**nuoB, NADH-quinone oxidoreductase subunit B, Akkermansia muciniphila**

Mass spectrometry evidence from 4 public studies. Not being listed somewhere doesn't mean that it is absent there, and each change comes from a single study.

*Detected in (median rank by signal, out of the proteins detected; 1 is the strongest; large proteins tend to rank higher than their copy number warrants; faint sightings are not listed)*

cultured cells  #700 of 1500 (3 studies, 560 to 820)
feces (Mus musculus with Bacteroides caecimuris with Akkermansia muciniphila)  #1800 of 3900 (1 study)

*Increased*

feces of gnotobiotic mice colonized with Bacteroides caecimuris; added Akkermansia muciniphila vs Bacteroides caecimuris alone, in control mice: quantified only in wild type, +Akkermansia (n=6)
feces of gnotobiotic mice colonized with Bacteroides caecimuris; added Akkermansia muciniphila vs Bacteroides caecimuris alone, in Hsp60-deleted mice: quantified only in Hsp60 deletion, +Akkermansia (n=6)